**Compounds identified in sage (Salvia officinalis) herb by LC-MS/MS**

Common sage leaves were extracted with ethanol and analysed by reversed-phase LC-MS/MS in positive ion mode as part of a wide survey of foods. Compound names come from matching fragment spectra to spectral libraries, so only a few, mostly well-characterised, molecules are named.

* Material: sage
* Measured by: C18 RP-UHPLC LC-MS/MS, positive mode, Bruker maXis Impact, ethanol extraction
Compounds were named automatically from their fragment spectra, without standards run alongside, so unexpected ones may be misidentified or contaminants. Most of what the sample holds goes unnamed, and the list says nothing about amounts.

12-Hydroxyjasmonic acid; Carnosol; Ethyl caffeate; Phenylalanine; Tryptophan.

Carnosol, a phenolic diterpene characteristic of culinary Salvia species, is among the identifications alongside the aromatic amino acids phenylalanine and tryptophan. Ethyl caffeate can arise from caffeic acid in the presence of ethanol, so part of it may be an extraction product.